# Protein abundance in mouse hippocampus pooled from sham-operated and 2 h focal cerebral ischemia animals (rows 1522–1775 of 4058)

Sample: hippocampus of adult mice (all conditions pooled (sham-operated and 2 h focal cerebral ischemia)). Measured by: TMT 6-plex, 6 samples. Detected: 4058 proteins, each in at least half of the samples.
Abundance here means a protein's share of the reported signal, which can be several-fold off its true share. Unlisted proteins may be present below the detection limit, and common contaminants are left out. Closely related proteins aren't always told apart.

| Gene name | Description | Amount (ppm) |
| --- | --- | --- |
| Bcl2l13 | Bcl-2-like protein 13 | 150 |
| Ccdc88a | Girdin | 150 |
| Snx4 | Sorting nexin-4 | 150 |
| Slc6a17 | Sodium-dependent neutral amino acid transporter SLC6A17 | 150 |
| Itsn2 | Intersectin-2 | 140 |
| Zranb2 | Zinc finger Ran-binding domain-containing protein 2 | 140 |
| Rangap1 | Ran GTPase-activating protein 1 | 140 |
| Gabarapl2 | Gamma-aminobutyric acid receptor-associated protein-like 2 | 140 |
| Erp29 | Endoplasmic reticulum resident protein 29 | 140 |
| Acot11 | Acyl-coenzyme A thioesterase 11 | 140 |
| Emc1 | ER membrane protein complex subunit 1 | 140 |
| Exoc3 | Exocyst complex component 3 | 140 |
| Syt12 | Synaptotagmin-12 | 140 |
| Tpd52l2 | Tumor protein D54 | 140 |
| Gnai1 | Guanine nucleotide-binding protein G(i) subunit alpha-1 | 140 |
| Czib | CXXC motif containing zinc binding protein | 140 |
| Hacd3 | Very-long-chain (3R)-3-hydroxyacyl-CoA dehydratase 3 | 140 |
| Cmtm4 | CKLF-like MARVEL transmembrane domain-containing protein 4 | 140 |
| Camkk1 | Calcium/calmodulin-dependent protein kinase kinase 1 | 140 |
| Lgals1 | Galectin-1 | 140 |
| Wdr48 | WD repeat-containing protein 48 | 140 |
| Grm7 | Metabotropic glutamate receptor 7 | 140 |
| Ablim2 | Actin-binding LIM protein 2 | 140 |
| Hsd17b10 | 3-hydroxyacyl-CoA dehydrogenase type-2 | 140 |
| Syngr3 | Synaptogyrin-3 | 140 |
| Adgrb2 | Adhesion G protein-coupled receptor B2 | 140 |
| Nlgn2 | Neuroligin-2 | 140 |
| Sord | Sorbitol dehydrogenase | 140 |
| Reep5 | Receptor expression-enhancing protein 5 | 140 |
| Rpl8 | Large ribosomal subunit protein uL2 | 140 |
| Tagln | Transgelin | 140 |
| Pdk1 | [Pyruvate dehydrogenase (acetyl-transferring)] kinase isozyme 1, mitochondrial | 140 |
| Dock9 | Dedicator of cytokinesis protein 9 | 140 |
| Ppp6r3 | Serine/threonine-protein phosphatase 6 regulatory subunit 3 | 140 |
| Rps24 | Small ribosomal subunit protein eS24 | 140 |
| Eef1d | Elongation factor 1-delta | 140 |
| Ptbp2 | Polypyrimidine tract-binding protein 2 | 140 |
| Nipsnap3b | Protein NipSnap homolog 3B | 140 |
| Macroh2a1 | Core histone macro-H2A.1 | 140 |
| Apoa1 | Apolipoprotein A-I | 140 |
| Gpsm1 | G-protein-signaling modulator 1 | 140 |
| Rab39b | Ras-related protein Rab-39B | 140 |
| Trappc3 | Trafficking protein particle complex subunit 3 | 140 |
| Agrn | Agrin | 140 |
| H3c2/H3c1/H3-3a/… | Histone H3.2 | 140 |
| Ptn | Pleiotrophin | 140 |
| Taok1 | Serine/threonine-protein kinase TAO1 | 140 |
| Cnn3 | Calponin-3 | 140 |
| Pik3r4 | Phosphoinositide 3-kinase regulatory subunit 4 | 140 |
| Ptgr2 | Prostaglandin reductase 2 | 140 |
| Pmm1 | Phosphomannomutase 1 | 140 |
| Actr10 | Actin-related protein 10 | 140 |
| Picalm | Phosphatidylinositol-binding clathrin assembly protein | 140 |
| Dgkz | Diacylglycerol kinase zeta | 140 |
| Pdcd5 | Programmed cell death protein 5 | 140 |
| Cul1 | Cullin-1 | 140 |
| Marcks | Myristoylated alanine-rich C-kinase substrate | 140 |
| Rpl10/Rpl10l | Large ribosomal subunit protein uL16 | 140 |
| Hip1 | Huntingtin-interacting protein 1 | 140 |
| Atxn2 | Ataxin-2 | 140 |
| Rab12 | Ras-related protein Rab-12 | 140 |
| Ilf2 | Interleukin enhancer-binding factor 2 | 140 |
| Pfdn5 | Prefoldin subunit 5 | 140 |
| Pzp | Pregnancy zone protein | 140 |
| Snrpg | Small nuclear ribonucleoprotein G | 140 |
| Eif4g3 | Eukaryotic translation initiation factor 4 gamma 3 | 140 |
| Nfs1 | Cysteine desulfurase | 140 |
| Lrrc59 | Leucine-rich repeat-containing protein 59 | 140 |
| Hadh | Hydroxyacyl-coenzyme A dehydrogenase, mitochondrial | 140 |
| Eif3m | Eukaryotic translation initiation factor 3 subunit M | 140 |
| Atcay | Caytaxin | 140 |
| Txnl1 | Thioredoxin-like protein 1 | 140 |
| Gaa | Lysosomal alpha-glucosidase | 140 |
| Abcd3 | ATP-binding cassette sub-family D member 3 | 130 |
| Timm8a1 | Mitochondrial import inner membrane translocase subunit Tim8 A | 130 |
| Slc16a1 | Monocarboxylate transporter 1 | 130 |
| Ntrk2 | BDNF/NT-3 growth factors receptor | 130 |
| Homer2 | Homer protein homolog 2 | 130 |
| Adam23 | Disintegrin and metalloproteinase domain-containing protein 23 | 130 |
| Gde1 | Glycerophosphodiester phosphodiesterase 1 | 130 |
| Gcdh | Glutaryl-CoA dehydrogenase, mitochondrial | 130 |
| Nmral1 | NmrA-like family domain-containing protein 1 | 130 |
| Shisa7 | Protein shisa-7 | 130 |
| Eif3g | Eukaryotic translation initiation factor 3 subunit G | 130 |
| Chchd6 | MICOS complex subunit Mic25 | 130 |
| Dtd1 | D-aminoacyl-tRNA deacylase 1 | 130 |
| Grpel1 | GrpE protein homolog 1, mitochondrial | 130 |
| Uba6 | Ubiquitin-like modifier-activating enzyme 6 | 130 |
| Slc2a1 | Solute carrier family 2, facilitated glucose transporter member 1 | 130 |
| Sparcl1 | SPARC-like protein 1 | 130 |
| Fkbp1a | Peptidyl-prolyl cis-trans isomerase FKBP1A | 130 |
| Gabrg2 | Gamma-aminobutyric acid receptor subunit gamma-2 | 130 |
| Csnk1a1 | Casein kinase I isoform alpha | 130 |
| Rab6b | Ras-related protein Rab-6B | 130 |
| Adss1 | Adenylosuccinate synthetase isozyme 1 | 130 |
| Gart | Trifunctional purine biosynthetic protein adenosine-3 | 130 |
| Pdpk1 | 3-phosphoinositide-dependent protein kinase 1 | 130 |
| Braf | Serine/threonine-protein kinase B-raf | 130 |
| Acap2 | Arf-GAP with coiled-coil, ANK repeat and PH domain-containing protein 2 | 130 |
| Arfgef3 | Brefeldin A-inhibited guanine nucleotide-exchange protein 3 | 130 |
| Ap3m2 | AP-3 complex subunit mu-2 | 130 |
| Mtfr1l | Mitochondrial fission regulator 1-like | 130 |
| Drg2 | Developmentally-regulated GTP-binding protein 2 | 130 |
| Hpcal1 | Hippocalcin-like protein 1 | 130 |
| Psmd6 | 26S proteasome non-ATPase regulatory subunit 6 | 130 |
| Fsd1l | FSD1-like protein | 130 |
| Pvalb | Parvalbumin alpha | 130 |
| Pitpnm2 | Membrane-associated phosphatidylinositol transfer protein 2 | 130 |
| Brcc3 | Lys-63-specific deubiquitinase BRCC36 | 130 |
| Serpina3k | Serine protease inhibitor A3K | 130 |
| Slc2a13 | Proton myo-inositol cotransporter | 130 |
| Ist1 | IST1 homolog | 130 |
| Snx2 | Sorting nexin-2 | 130 |
| Hmgn2 | Non-histone chromosomal protein HMG-17 | 130 |
| Cd81 | CD81 antigen | 130 |
| Rab8b | Ras-related protein Rab-8B | 130 |
| Sfxn1 | Sideroflexin-1 | 130 |
| Fahd2a | Oxaloacetate tautomerase Fahd2a, mitochondrial | 130 |
| Trappc12 | Trafficking protein particle complex subunit 12 | 130 |
| Pacsin2 | Protein kinase C and casein kinase substrate in neurons protein 2 | 130 |
| Stxbp5 | Syntaxin-binding protein 5 | 130 |
| Top2b | DNA topoisomerase 2-beta | 130 |
| Crocc | Rootletin | 130 |
| Naa15 | N-alpha-acetyltransferase 15, NatA auxiliary subunit | 130 |
| Fhl2 | Four and a half LIM domains protein 2 | 130 |
| Astn1 | Astrotactin-1 | 130 |
| Aldh18a1 | Delta-1-pyrroline-5-carboxylate synthase | 130 |
| Qars1 | Glutamine--tRNA ligase | 130 |
| Erp44 | Endoplasmic reticulum resident protein 44 | 130 |
| Cmas | N-acylneuraminate cytidylyltransferase | 130 |
| Sms | Spermine synthase | 130 |
| Kcnma1 | Calcium-activated potassium channel subunit alpha-1 | 130 |
| Rimbp2 | RIMS-binding protein 2 | 130 |
| Fkbp5 | Peptidyl-prolyl cis-trans isomerase FKBP5 | 130 |
| Prrc2a | Protein PRRC2A | 130 |
| Sae1 | SUMO-activating enzyme subunit 1 | 130 |
| Tars1 | Threonine--tRNA ligase 1, cytoplasmic | 130 |
| Atat1 | Alpha-tubulin N-acetyltransferase 1 | 130 |
| Suclg2 | Succinate--CoA ligase [GDP-forming] subunit beta, mitochondrial | 130 |
| Esd | S-formylglutathione hydrolase | 130 |
| Lrrc4b | Leucine-rich repeat-containing protein 4B | 130 |
| Tceal5/Tceal3 | Transcription elongation factor A protein-like 5 | 130 |
| Capns1 | Calpain small subunit 1 | 130 |
| Prickle2 | Prickle-like protein 2 | 130 |
| Crkl | Crk-like protein | 130 |
| Plxnb1 | Plexin-B1 | 130 |
| Pfdn2 | Prefoldin subunit 2 | 130 |
| Ca4 | Carbonic anhydrase 4 | 130 |
| Nae1 | NEDD8-activating enzyme E1 regulatory subunit | 130 |
| Ube2d3/Ube2d2b | Ubiquitin-conjugating enzyme E2 D3 | 130 |
| Kcna1 | Potassium voltage-gated channel subfamily A member 1 | 130 |
| Acyp2 | Acylphosphatase-2 | 130 |
| Enoph1 | Enolase-phosphatase E1 | 130 |
| Uggt1 | UDP-glucose:glycoprotein glucosyltransferase 1 | 130 |
| Dhrs4 | Dehydrogenase/reductase SDR family member 4 | 130 |
| Asns | Asparagine synthetase [glutamine-hydrolyzing] | 130 |
| Fnbp1 | Formin-binding protein 1 | 120 |
| Daam1 | Disheveled-associated activator of morphogenesis 1 | 120 |
| Dapk1 | Death-associated protein kinase 1 | 120 |
| Tmem65 | Transmembrane protein 65 | 120 |
| Stk24 | Serine/threonine-protein kinase 24 | 120 |
| Tsfm | Elongation factor Ts, mitochondrial | 120 |
| Cyria | CYFIP-related Rac1 interactor A | 120 |
| Clybl | Citramalyl-CoA lyase, mitochondrial | 120 |
| Mars2 | Methionine--tRNA ligase, mitochondrial | 120 |
| Dctn4 | Dynactin subunit 4 | 120 |
| Prxl2b | Prostamide/prostaglandin F synthase | 120 |
| Nudt11/Nudt10 | Diphosphoinositol polyphosphate phosphohydrolase 3-beta | 120 |
| Ecpas | Proteasome adapter and scaffold protein ECM29 | 120 |
| Pef1 | Peflin | 120 |
| Mx1 | Interferon-induced GTP-binding protein Mx1 | 120 |
| Plxnb2 | Plexin-B2 | 120 |
| Selenbp2 | Selenium-binding protein 2 | 120 |
| Sult4a1 | Sulfotransferase 4A1 | 120 |
| Fez1 | Fasciculation and elongation protein zeta-1 | 120 |
| Nln | Neurolysin, mitochondrial | 120 |
| Pcnp | PEST proteolytic signal-containing nuclear protein | 120 |
| FAM120A | Constitutive coactivator of PPAR-gamma-like protein 1 | 120 |
| Sepsecs | O-phosphoseryl-tRNA(Sec) selenium transferase | 120 |
| Ccdc6 | Coiled-coil domain-containing protein 6 | 120 |
| Hnrnph1 | Heterogeneous nuclear ribonucleoprotein H | 120 |
| Plxnc1 | Plexin-C1 | 120 |
| Sf3b3 | Splicing factor 3B subunit 3 | 120 |
| Avl9 | Late secretory pathway protein AVL9 homolog | 120 |
| Sarnp | SAP domain-containing ribonucleoprotein | 120 |
| Tbc1d10b | TBC1 domain family member 10B | 120 |
| Cbx3 | Chromobox protein homolog 3 | 120 |
| Gabrb3 | Gamma-aminobutyric acid receptor subunit beta-3 | 120 |
| Vat1l | Synaptic vesicle membrane protein VAT-1 homolog-like | 120 |
| Nck2 | Cytoplasmic protein NCK2 | 120 |
| Bcat1 | Branched-chain-amino-acid aminotransferase, cytosolic | 120 |
| Ptprn2 | Receptor-type tyrosine-protein phosphatase N2 | 120 |
| Arl6ip5 | PRA1 family protein 3 | 120 |
| Ociad1 | OCIA domain-containing protein 1 | 120 |
| Micos13 | MICOS complex subunit MIC13 | 120 |
| Atp5me | ATP synthase F(0) complex subunit e, mitochondrial | 120 |
| Dagla | Diacylglycerol lipase-alpha | 120 |
| Luzp1 | Leucine zipper protein 1 | 120 |
| Rptor | Regulatory-associated protein of mTOR | 120 |
| Srrm2 | Serine/arginine repetitive matrix protein 2 | 120 |
| Hdgfl3 | Hepatoma-derived growth factor-related protein 3 | 120 |
| Ephb2 | Ephrin type-B receptor 2 | 120 |
| Nedd4 | E3 ubiquitin-protein ligase NEDD4 | 120 |
| Mark3 | MAP/microtubule affinity-regulating kinase 3 | 120 |
| Abi2 | Abl interactor 2 | 120 |
| Nomo1 | BOS complex subunit NOMO1 | 120 |
| Ralgapa1 | Ral GTPase-activating protein subunit alpha-1 | 120 |
| Esyt2 | Extended synaptotagmin-2 | 120 |
| Arl15 | ADP-ribosylation factor-like protein 15 | 120 |
| Chmp5 | Charged multivesicular body protein 5 | 120 |
| Ngef | Ephexin-1 | 120 |
| Tbcd | Tubulin-specific chaperone D | 120 |
| Slc7a14 | Solute carrier family 7 member 14 | 120 |
| Mtmr9 | Myotubularin-related protein 9 | 120 |
| Arsb | Arylsulfatase B | 120 |
| Eif3f | Eukaryotic translation initiation factor 3 subunit F | 120 |
| Itpa | Inosine triphosphate pyrophosphatase | 120 |
| Hepacam | Hepatic and glial cell adhesion molecule | 120 |
| Prepl | Prolyl endopeptidase-like | 120 |
| Syn3 | Synapsin-3 | 120 |
| Mpi | Mannose-6-phosphate isomerase | 120 |
| Ndrg4 | Protein NDRG4 | 120 |
| Rasgrf1 | Ras-specific guanine nucleotide-releasing factor 1 | 120 |
| Gstm7/Gstm2 | Glutathione S-transferase Mu 7 | 120 |
| Maged1 | Melanoma-associated antigen D1 | 120 |
| Bmpr2 | Bone morphogenetic protein receptor type-2 | 120 |
| Pcsk1n | ProSAAS | 120 |
| Camkk2 | Calcium/calmodulin-dependent protein kinase kinase 2 | 120 |
| Grhpr | Glyoxylate reductase/hydroxypyruvate reductase | 120 |
| Lactb | Serine beta-lactamase-like protein LACTB, mitochondrial | 120 |
| Ccdc22 | Coiled-coil domain-containing protein 22 | 120 |
| Safb | Scaffold attachment factor B1 | 120 |
| Hook3 | Protein Hook homolog 3 | 120 |
| Pgam5 | Serine/threonine-protein phosphatase PGAM5, mitochondrial | 120 |
| Sst | Somatostatin | 120 |
| Epm2aip1 | EPM2A-interacting protein 1 | 120 |
| Asah1 | Acid ceramidase | 120 |
| Macroh2a2 | Core histone macro-H2A.2 | 120 |
| Ppp6c | Serine/threonine-protein phosphatase 6 catalytic subunit | 120 |
| Hspg2 | Basement membrane-specific heparan sulfate proteoglycan core protein | 120 |
| Rnf141 | RING finger protein 141 | 120 |
| Snrpb2 | U2 small nuclear ribonucleoprotein B'' | 120 |
| Grm1 | Metabotropic glutamate receptor 1 | 120 |
| Slc44a1 | Choline transporter-like protein 1 | 120 |
| Fmnl1 | Formin-like protein 1 | 110 |
| Nisch | Nischarin | 110 |
| Rps14 | Small ribosomal subunit protein uS11 | 110 |
| Dnajb4 | DnaJ homolog subfamily B member 4 | 110 |
| Xpo7 | Exportin-7 | 110 |
| Gdpd1 | Lysophospholipase D GDPD1 | 110 |
| Btbd8 | BTB/POZ domain-containing protein 8 | 110 |
| Ctps1 | CTP synthase 1 | 110 |
| Pepd | Xaa-Pro dipeptidase | 110 |
| Timm50 | Mitochondrial import inner membrane translocase subunit TIM50 | 110 |